**Tetrasaccharide**

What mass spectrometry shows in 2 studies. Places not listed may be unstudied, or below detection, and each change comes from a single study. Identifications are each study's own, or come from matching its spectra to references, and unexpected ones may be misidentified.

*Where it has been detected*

* jejunum lumen (Homo sapiens): 1 study
* intestinal lumen (Homo sapiens): 1 study
* stool (Homo sapiens): 1 study
* small intestine lumen (microbial community with Homo sapiens): 1 study